== Sibiricose A6 ==

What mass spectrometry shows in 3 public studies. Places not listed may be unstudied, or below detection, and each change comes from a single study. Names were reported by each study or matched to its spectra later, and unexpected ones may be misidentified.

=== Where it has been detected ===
* fruit (Eriobotrya japonica)	1 study
* fruit (Prunus armeniaca)	1 study

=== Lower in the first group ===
* infested gallery phloem vs adjacent uninfested phloem [phloem of green ash (Fraxinus pennsylvanica) trees infested by emerald ash borer, sampled in a natural forest]: quantified only in Green ash adjacent phloem (n=4)